Danio rerio vps29 Vacuolar protein sorting-associated protein 29 [Q7ZV68]

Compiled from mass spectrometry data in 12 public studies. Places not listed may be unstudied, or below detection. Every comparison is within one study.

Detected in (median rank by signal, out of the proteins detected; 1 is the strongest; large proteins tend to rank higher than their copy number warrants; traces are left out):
- retina [#170 of 1300 (1 study)]
- brain [#480 of 800 (1 study)]
- ventricle [#1400 of 5000 (1 study)]
- larva [#1600 of 6000 (1 study)]
- atrium [#1600 of 5300 (1 study)]
- endothelial cells [#1000 of 2000 (1 study)]
- sperm [#1800 of 4700 (1 study)]
- embryo [#2000 of 5700 (2 studies, 1700 to 2400)]
- PAC2 cells [#2300 of 6400 (1 study)]
- larval trunk [#2200 of 5700 (1 study)]
- eye [#1900 of 2700 (1 study)]
- liver [#2800 of 5200 (1 study)]